## Collagen type VI alpha 5 chain (COL6A5) in Sus scrofa

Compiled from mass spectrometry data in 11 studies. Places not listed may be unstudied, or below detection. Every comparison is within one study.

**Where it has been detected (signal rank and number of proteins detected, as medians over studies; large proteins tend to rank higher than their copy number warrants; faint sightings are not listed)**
- small intestine submucosa: no. 2 of 1300 (1 study)
- lung: no. 580 of 4600 (1 study)
- lung lower lobe: no. 650 of 3200 (1 study)
- kidney: no. 670 of 3300 (1 study)
- lung: no. 970 of 6100 (1 study)
- stomach fundus: no. 660 of 2400 (1 study)
- vocal fold: no. 550 of 1600 (1 study)
- lung upper lobe: no. 840 of 2900 (1 study)
- right atrium: no. 1500 of 5200 (1 study)
- liver: no. 1000 of 1900 (1 study)
- left atrium: no. 2100 of 5200 (1 study)
- right ventricle: no. 2400 of 5000 (1 study)
- left ventricle: no. 2800 of 5000 (1 study)
- pancreas: no. 4000 of 6900 (1 study)

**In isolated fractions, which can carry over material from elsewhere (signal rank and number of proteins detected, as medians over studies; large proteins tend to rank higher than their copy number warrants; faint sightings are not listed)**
- small intestine, extracellular matrix: no. 20 of 700 (1 study)
- small intestine, decellularized extracellular matrix: no. 16 of 320 (1 study)
- heart, extracellular matrix: no. 58 of 530 (1 study)
- stomach, decellularized extracellular matrix: no. 51 of 310 (1 study)

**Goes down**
- lung biopsies of anaesthetised Yorkshire pigs; endpoint after lavage and harmful ventilation vs before injury: 3.1× (n=2)